**CELE_F32B5.7, VWFD domain-containing protein, Caenorhabditis elegans [A0A078BPM8]**

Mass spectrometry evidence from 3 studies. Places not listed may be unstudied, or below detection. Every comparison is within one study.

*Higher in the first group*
  ufd-3 mutant vs wild type, in whole Caenorhabditis elegans worms: 1.9-fold (n=3)

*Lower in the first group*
  UV-B (60 mJ/cm2, 6 h) vs mock treatment, in whole L1 larvae of Caenorhabditis elegans (wild type N2): 1.7-fold (n=5)
  UV-B (60 mJ/cm2, 6 h) vs mock treatment, in whole L1 larvae of Caenorhabditis elegans lin-52(n771) mutants: 1.6-fold (n=5)

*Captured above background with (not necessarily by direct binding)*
  SUTU-7::TurboID pull-down vs rab-3 promoter TurboID control pull-down, in streptavidin pull-downs from whole-worm lysates of Caenorhabditis elegans: 3-fold (n=3)